**Ceramide species in mouse brown adipose tissue**

Brown adipose tissue from untreated mice was analysed by targeted LC-MS/MS for ceramides with a sphingosine backbone and fatty acyl chains from 14 to 24 carbons. Brown fat burns fuel to produce heat, and ceramides are sphingolipids linked to insulin resistance and mitochondrial function.

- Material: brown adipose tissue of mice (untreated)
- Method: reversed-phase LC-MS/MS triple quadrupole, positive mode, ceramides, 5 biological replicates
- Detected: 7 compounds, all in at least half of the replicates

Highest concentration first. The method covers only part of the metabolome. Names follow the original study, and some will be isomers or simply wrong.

- Cer 18:1;O2/24:1
- Cer 18:1;O2/16:0
- Cer 18:1;O2/24:0
- Cer 18:1;O2/22:0
- Cer 18:1;O2/20:0
- Cer 18:1;O2/18:0
- Cer 18:1;O2/14:0

The very-long-chain species Cer 24:1 and Cer 24:0, together with Cer 16:0, make up most of the measured ceramide, while Cer 14:0 is barely detectable. This matches the usual dominance of ceramide synthase 2 and 5/6 products in mammalian tissues. Only seven species were targeted, so the list is not a full sphingolipid survey.